Title: Interleukin-6 plus acetaminophen versus interleukin-6 alone in primary human hepatocytes

Cultured primary human hepatocytes were stimulated for 6 hours with interleukin-6, alone or combined with acetaminophen. Interleukin-6 triggers the hepatic acute phase response through STAT3. Acetaminophen is a widely used analgesic and antipyretic that, unlike classic anti-inflammatory drugs, only weakly inhibits peripheral cyclooxygenases.

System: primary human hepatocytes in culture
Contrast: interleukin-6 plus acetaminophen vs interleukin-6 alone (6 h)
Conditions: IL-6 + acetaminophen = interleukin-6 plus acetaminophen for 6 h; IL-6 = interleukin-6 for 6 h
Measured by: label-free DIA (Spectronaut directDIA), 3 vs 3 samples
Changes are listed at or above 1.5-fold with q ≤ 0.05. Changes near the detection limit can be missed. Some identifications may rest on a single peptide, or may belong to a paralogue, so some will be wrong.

Of 5837 proteins tested, 1 was higher and 3 lower in “IL-6 + acetaminophen” than in “IL-6”.

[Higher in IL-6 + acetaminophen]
STBD1, Starch-binding domain-containing protein 1 [1.7x, 3/3 agree]

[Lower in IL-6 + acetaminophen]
MAL2, Protein MAL2 [2.5x, 3/3 agree]
FGB, Fibrinogen beta chain [1.9x, 3/3 agree]
LBP, Lipopolysaccharide-binding protein [1.8x, 3/3 agree]

Very few proteins differ between the two conditions. Among them, the acute phase proteins fibrinogen beta chain and LBP are lower when acetaminophen accompanies interleukin-6.